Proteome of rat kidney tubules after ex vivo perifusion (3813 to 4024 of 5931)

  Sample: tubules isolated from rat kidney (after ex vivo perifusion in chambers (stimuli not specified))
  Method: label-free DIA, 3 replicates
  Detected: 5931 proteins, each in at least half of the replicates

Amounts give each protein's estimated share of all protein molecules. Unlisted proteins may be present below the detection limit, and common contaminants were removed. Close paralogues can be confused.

rank	gene_name	protein_id	description	amount (ppm)
3813	Tp53i11	B3DMA0	Tumor protein p53-inducible protein 11	3.5
3814	Cdc23	A0A8I6ANL9	Cell division cycle 23	3.5
3815	Zdhhc5	Q2THW7	Palmitoyltransferase ZDHHC5	3.5
3816	Nav2	F1LR12	Neuron navigator 2	3.5
3817	Fnta	Q04631	Protein farnesyltransferase/geranylgeranyltransferase type-1 subunit alpha	3.5
3818	Rrm2b	D4ADQ1	Ribonucleotide reductase regulatory TP53 inducible subunit M2B	3.5
3819	Slc34a2	Q9JJ09	Sodium-dependent phosphate transport protein 2B	3.5
3820	Mgat3	Q02527	Beta-1,4-mannosyl-glycoprotein 4-beta-N-acetylglucosaminyltransferase	3.5
3821	Myl10	D3ZCI9	Myosin light chain 10	3.5
3822	Zc3h18	Q6TQE1	Zinc finger CCCH domain-containing protein 18	3.5
3823	Htatsf1	D4A997	HIV-1 Tat specific factor 1	3.5
3824	Srm	Q99MI5	Spermidine synthase	3.5
3825	Cdc42ep4	B1WC33	CDC42 effector protein 4	3.5
3826	Fat1	A0A0G2K5L1	FAT atypical cadherin 1	3.4
3827	Dennd2d	A0A8I6ACY0	DENN domain containing 2D	3.4
3828	Ppp2r5a	D3ZDI7	Serine/threonine-protein phosphatase 2A 56 kDa regulatory subunit	3.4
3829	Triobp	A0A0G2K1P8	TRIO and F-actin binding protein	3.4
3830	Itga7	Q63258	Integrin alpha-7	3.4
3831	Uvrag	D3ZKE1	UV radiation resistance associated	3.4
3832	Arhgef17	A0A0G2JXT9	Rho guanine nucleotide exchange factor 17	3.4
3833	Commd6	D4A8E7	COMM domain-containing protein 6	3.4
3834	Fermt1	D3ZTV0	FERM domain containing kindlin 1	3.4
3835	Arfgef1	D4A631	Brefeldin A-inhibited guanine nucleotide-exchange protein 1	3.4
3836	Nufip2	A0A8I5ZQZ1	Nuclear FMR1 interacting protein 2	3.4
3837	Ptgs1	Q63921	Prostaglandin G/H synthase 1	3.4
3838	Azgp1	Q63678	Zinc-alpha-2-glycoprotein	3.4
3839	Dtnb	P84060	Dystrobrevin beta	3.4
3840	Cpsf3	G3V6W7	Cleavage and polyadenylation specific factor 3	3.4
3841	Ctdp1	A0A0G2K0J7	protein-serine/threonine phosphatase	3.4
3842	Rassf8	D4AAU5	Ras association domain family member 8	3.4
3843	Bloc1s4	G3V6R9	Biogenesis of lysosomal organelles complex 1 subunit 4	3.4
3844	Cldnd1	G3V674	Claudin domain containing 1	3.4
3845	Trpm4	Q9ESQ5	Transient receptor potential cation channel subfamily M member 4	3.4
3846	Cux1	P53565	Homeobox protein cut-like 1	3.4
3847	Slc44a3	Q6AY92	Choline transporter-like protein 3	3.4
3848	Dcaf8	Q5U2M6	DDB1- and CUL4-associated factor 8	3.4
3849	Gsk3a	P18265	Glycogen synthase kinase-3 alpha	3.4
3850	Yipf6	Q4QQU5	Protein YIPF6	3.4
3851	Safb2	A0A8I6AJV7	Scaffold attachment factor B2	3.3
3852	Wdr77	Q4QR85	Methylosome protein WDR77	3.3
3853	Rnf113a2	Q67ER1	Ring finger protein 113A2	3.3
3854	Heatr5b	A0A8I6GJQ5	HEAT repeat containing 5B	3.3
3855	Cc2d1b	Q5FVK6	Coiled-coil and C2 domain-containing protein 1B	3.3
3856	Fgl2	G3V7P2	Fibrinogen-like 2	3.3
3857	Slc7a13	Q5RKI7	Solute carrier family 7 member 13	3.3
3858	Cc2d1a	Q66HA5	Coiled-coil and C2 domain-containing protein 1A	3.3
3859	Prune1	Q6AYG3	Exopolyphosphatase PRUNE1	3.3
3860	Arhgef7	O55043	Rho guanine nucleotide exchange factor 7	3.3
3861	Colgalt1	A6K9X0	procollagen galactosyltransferase	3.3
3862	Thoc5	Q68FX7	THO complex subunit 5 homolog	3.3
3863	Zfpl1	M0RCA3	Zinc finger protein-like 1	3.3
3864	Kidins220	Q9EQG6	Kinase D-interacting substrate of 220 kDa	3.3
3865	St3gal5	Q68G12	Lactosylceramide alpha-2,3-sialyltransferase	3.3
3866	Sphk2	A6JB73	Sphingosine kinase 2	3.3
3867	Tmem165	Q4V899	Putative divalent cation/proton antiporter TMEM165	3.3
3868	Utp20	F1LXT3	UTP20 small subunit processome component	3.3
3869	Ninj1	P70617	Ninjurin-1	3.3
3870	Arhgef28	P0C6P5	Rho guanine nucleotide exchange factor 28	3.3
3871	Ppih	A0A8I5Y5S4	Peptidyl-prolyl cis-trans isomerase	3.3
3872	Slc44a4	Q6MG71	Choline transporter-like protein 4	3.3
3873	Mto1	F1LYH3	Protein MTO1 homolog, mitochondrial	3.3
3874	Slc22a23	Q9QZG1	Solute carrier family 22 member 23	3.3
3875	Larp7	Q5XI01	La-related protein 7	3.3
3876	Sap18	G3V7F6	Histone deacetylase complex subunit SAP18	3.3
3877	Rap1gap	F1LV89	Rap1 GTPase-activating protein	3.3
3878	Gpx2	P83645	Glutathione peroxidase 2	3.3
3879	Ankrd44	A0A8I6AGL0	Ankyrin repeat domain 44	3.3
3880	Ece1	P42893	Endothelin-converting enzyme 1	3.3
3881	Slc35b3	A0A8I6ACP7	Adenosine 3'-phospho 5'-phosphosulfate transporter 2	3.3
3882	Tprg1l	A8WCF8	Tumor protein p63-regulated gene 1-like protein	3.3
3883	Mink1	F1LP90	Misshapen-like kinase 1	3.3
3884	Huwe1	P51593	E3 ubiquitin-protein ligase HUWE1	3.3
3885	Aspscr1	A0A8I6A665	ASPSCR1 tether for SLC2A4, UBX domain containing	3.3
3886	Erlin1	B1WBY7	Erlin	3.3
3887	Mre11	Q9JIM0	Double-strand break repair protein MRE11	3.2
3888	Ddx42	D4A031	RNA helicase	3.2
3889	Ap3s1	A0A8I6AKR4	Adaptor related protein complex 3 subunit sigma 1	3.2
3890	Nudt12	D4A2H8	NAD-capped RNA hydrolase NUDT12	3.2
3891	Med21	D4AA11	Mediator of RNA polymerase II transcription subunit 21	3.2
3892	Golga3	D3ZLD5	Golgin A3	3.2
3893	Tyw1	A6J0M1	tRNA 4-demethylwyosine synthase (AdoMet-dependent)	3.2
3894	Hnf4a	P22449	Hepatocyte nuclear factor 4-alpha	3.2
3895	Dnajc2	Q7TQ20	DnaJ homolog subfamily C member 2	3.2
3896	Golph3l	Q66H74	Golgi phosphoprotein 3-like	3.2
3897	Larp1	A0A8I6GJC3	La ribonucleoprotein 1, translational regulator	3.2
3898	Srrm1	F7FND9	Serine and arginine repetitive matrix 1	3.2
3899	Raver1	Q5XI28	Ribonucleoprotein PTB-binding 1	3.2
3900	Mthfd1l	B2GUZ3	formate--tetrahydrofolate ligase	3.2
3901	Heatr1	M0R3U0	HEAT repeat-containing protein 1	3.2
3902	Ripor1	Q4FZU8	Rho family-interacting cell polarization regulator 1	3.2
3903	Dnttip2	D3ZHM7	Deoxynucleotidyltransferase, terminal, interacting protein 2	3.2
3904	Zhx2	Q80VX4	Zinc fingers and homeoboxes protein 2	3.2
3905	Prorp	B5DF07	Mitochondrial ribonuclease P catalytic subunit	3.2
3906	Pigo	A0A8I6ABT3	GPI ethanolamine phosphate transferase 3	3.2
3907	Rbfox2	A1A5R1	RNA binding protein fox-1 homolog 2	3.2
3908	Cert1	D4ACN6	Ceramide transfer protein	3.2
3909	Mbd2	D4A986	Methyl-CpG binding domain protein 2	3.2
3910	Sbf1	M0RAP5	SET binding factor 1	3.2
3911	Slc30a5	D3ZY54	Zinc transporter	3.1
3912	Evl	O08719	Ena/VASP-like protein	3.1
3913	Agpat5	G3V965	1-acylglycerol-3-phosphate O-acyltransferase 5	3.1
3914	Gmfg	Q80T18	Glia maturation factor gamma	3.1
3915	Tcof1	D4A206	Treacle ribosome biogenesis factor 1	3.1
3916	Wdr13	G3V6Q3	WD repeat domain 13	3.1
3917	Ubp1	A0A8I6GFC7	Upstream binding protein 1	3.1
3918	Cab39l	Q5XIJ7	Calcium binding protein 39-like	3.1
3919	Clns1a	Q04753	Methylosome subunit pICln	3.1
3920	Stk25	Q6V9V9	non-specific serine/threonine protein kinase	3.1
3921	Kdsr	A0A8I6AMK1	3-dehydrosphinganine reductase	3.1
3922	Mtfmt	Q5I0C5	Methionyl-tRNA formyltransferase, mitochondrial	3.1
3923	Cul4b	D3ZK73	Cullin 4B	3.1
3924	Ubxn6	A0A0G2K012	UBX domain protein 6	3.1
3925	Osgepl1	Q4V7F3	tRNA N6-adenosine threonylcarbamoyltransferase, mitochondrial	3.1
3926	Ppp1r8	A6ISV1	Protein phosphatase 1, regulatory (Inhibitor) subunit 8	3.1
3927	Egf	P07522	Pro-epidermal growth factor	3.1
3928	Nup153	P49791	Nuclear pore complex protein Nup153	3.1
3929	Tmem245	D3ZXD8	Transmembrane protein 245	3.1
3930	Nup88	O08658	Nuclear pore complex protein Nup88	3.1
3931	Atp11c	A0A8I5ZV31	Phospholipid-transporting ATPase	3.1
3932	Cox18	D4A568	Cytochrome c oxidase assembly factor COX18	3.1
3933	Ubr4	Q2TL32	E3 ubiquitin-protein ligase UBR4	3
3934	LOC134485139	A0A8I5ZYB1	Uncharacterized LOC103691165	3
3935	RGD1309362	F7F0H6	Interferon-inducible GTPase 1-like	3
3936	Espn	Q63618	Espin	3
3937	Pdpk1	O55173	3-phosphoinositide-dependent protein kinase 1	3
3938	Cdh13	Q8R490	Cadherin 13	3
3939	Lrch3	M0R9W9	Leucine rich repeats and calponin homology domain containing 3	3
3940	Clip1	Q9JK25	CAP-Gly domain-containing linker protein 1	3
3941	Rbks	A0A8I6G4T5	Ribokinase	3
3942	Lsp1	A0A8I6GJU8	Lymphocyte-specific protein 1	3
3943	Rab3il1	Q99NH3	Guanine nucleotide exchange factor for Rab-3A	3
3944	Pcdh1	A0A0G2K6T9	Protocadherin 1	3
3945	Lxn	Q64361	Latexin	3
3946	Rabl6	D3ZKQ4	RAB, member RAS oncogene family-like 6	3
3947	Fen1	Q5XIP6	Flap endonuclease 1	3
3948	Rsl1d1	Q7TQ86	Large ribosomal subunit protein uL1	3
3949	Bsdc1	A0A8I6AS17	BSD domain containing 1	3
3950	Irf2bpl	Q5EIC4	Probable E3 ubiquitin-protein ligase IRF2BPL	3
3951	Rbmx	Q4V898	RNA-binding motif protein, X chromosome	3
3952	Plscr3	Q6QBQ4	Phospholipid scramblase 3	3
3953	Sntb1	D3ZWC6	Syntrophin, beta 1	3
3954	Ipo4	D4A2D7	Importin 4	3
3955	Ednrb	P21451	Endothelin receptor type B	3
3956	Lss	P48450	Lanosterol synthase	3
3957	Babam1	Q5XIJ6	BRISC and BRCA1-A complex member 1	3
3958	Ube2j1	A0A096MKH4	E2 ubiquitin-conjugating enzyme	3
3959	Gtpbp4	Q99P77	GTP-binding protein 4	3
3960	Ptpn13	G3V9S3	Tyrosine-protein phosphatase non-receptor type 13	3
3961	Srcin1	Q9QXY2	SRC kinase signaling inhibitor 1	3
3962	Dpy19l1	D4AD75	Protein C-mannosyl-transferase DPY19L1	3
3963	Strn	P70483	Striatin	3
3964	Ranbp10	D3Z7Z5	RAN binding protein 10	3
3965	Gnmt	P13255	Glycine N-methyltransferase	3
3966	Hrc	G3V8S6	Histidine rich calcium binding protein	3
3967	Vipas39	Q5PQN6	Spermatogenesis-defective protein 39 homolog	2.9
3968	Trappc8	F1M9W9	Trafficking protein particle complex subunit 8	2.9
3969	Irag2	F1LXR9	Inositol 1,4,5-triphosphate receptor associated 2	2.9
3970	Mvd	Q62967	Diphosphomevalonate decarboxylase	2.9
3971	Nostrin	Q5I0D6	Nostrin	2.9
3972	Ipo5	D4A781	Importin 5	2.9
3973	Atp8a1	A0A8I5ZXX6	Phospholipid-transporting ATPase	2.9
3974	Pithd1	A0A8I6AJ04	PITH domain containing 1	2.9
3975	Far1	Q66H50	Fatty acyl-CoA reductase 1	2.9
3976	Cbx5	B2RYU7	Cbx5 protein	2.9
3977	Xpr1	A0A8I6ABE7	Solute carrier family 53 member 1	2.9
3978	Spart	E9PT90	Spartin	2.9
3979	Tfb2m	Q5U2T7	Dimethyladenosine transferase 2, mitochondrial	2.9
3980	Fhl1	Q9WUH4	Four and a half LIM domains protein 1	2.9
3981	Gpr107	D3ZWZ9	Protein GPR107	2.9
3982	Mtr	Q9Z2Q4	Methionine synthase	2.9
3983	Akap8	Q63014	A-kinase anchor protein 8	2.9
3984	Stk38	A0A8I5ZLY4	Serine/threonine kinase 38	2.9
3985	Bbs4	D4A8B1	Bardet-Biedl syndrome 4	2.9
3986	Cetn2	G3V9W0	Centrin 2	2.9
3987	Mblac2	D4A249	Metallo-beta-lactamase domain containing 2	2.9
3988	Kcnj10	P49655	ATP-sensitive inward rectifier potassium channel 10	2.9
3989	Wdr12	P61480	Ribosome biogenesis protein WDR12	2.9
3990	Appl2	B4F779	DCC-interacting protein 13-beta	2.8
3991	Zfp800	D3ZPQ4	Zinc finger protein 800	2.8
3992	Gabpa	D4ACQ9	GA binding protein transcription factor subunit alpha	2.8
3993	Tmem177	Q4KM93	Transmembrane protein 177	2.8
3994	Slco2a1	Q00910	Solute carrier organic anion transporter family member 2A1	2.8
3995	Tmem222	F7FIL2	Transmembrane protein 222	2.8
3996	Ttc1	Q66H09	Tetratricopeptide repeat domain 1	2.8
3997	Tgfbr2	P38438	TGF-beta receptor type-2	2.8
3998	Eral1	Q5EBA0	GTPase Era, mitochondrial	2.8
3999	Paox	D3Z8W0	Polyamine oxidase	2.8
4000	Maged2	Q3B7U1	MAGE family member D2	2.8
4001	Kat2b	A0A8I5Y222	Histone acetyltransferase	2.8
4002	Nelfa	F7FPZ3	Negative elongation factor complex member A	2.8
4003	Iqsec1	A0A0G2JUG7	IQ motif and SEC7 domain-containing protein 1	2.8
4004	Gsdme	F1MAG0	Gasdermin E	2.8
4005	Sart3	D3ZAS8	Spliceosome associated factor 3, U4/U6 recycling protein	2.8
4006	Smad3	P84025	Mothers against decapentaplegic homolog 3	2.8
4007	Alg11	D3ZCQ2	GDP-Man:Man(3)GlcNAc(2)-PP-Dol alpha-1,2-mannosyltransferase	2.8
4008	Magi2	O88382	Membrane-associated guanylate kinase, WW and PDZ domain-containing protein 2	2.8
4009	Chtopl1	M0RDD7	Chromatin target of PRMT1-like 1	2.8
4010	Mterf2	Q5XIE2	Transcription termination factor 2, mitochondrial	2.8
4011	Erc1	Q811U3	ELKS/Rab6-interacting/CAST family member 1	2.8
4012	Fkbp11	G3V7V5	peptidylprolyl isomerase	2.8
4013	Sp100	A0A8I6GKN6	SP100 nuclear antigen	2.8
4014	Pitpnm2	A0A8I6AUE0	Phosphatidylinositol transfer protein, membrane-associated 2	2.8
4015	Kctd10	Q7TPL3	BTB/POZ domain-containing adapter for CUL3-mediated RhoA degradation protein 3	2.8
4016	Psmg2	D3ZAQ4	Proteasome assembly chaperone 2	2.8
4017	Itih3	Q63416	Inter-alpha-trypsin inhibitor heavy chain H3	2.8
4018	Lrrfip1	Q66HF9	Leucine-rich repeat flightless-interacting protein 1	2.8
4019	Os9	Q5RKH6	Protein OS-9	2.8
4020	Gale	P18645	UDP-glucose 4-epimerase	2.8
4021	Gpx7	D3ZQI1	Glutathione peroxidase	2.8
4022	Parp9	A0A8J8Y5V1	Poly (ADP-ribose) polymerase family, member 9	2.8
4023	Rpusd4	Q4QQT0	Pseudouridylate synthase RPUSD4, mitochondrial	2.8
4024	Bag3	A6IA08	BAG cochaperone 3	2.8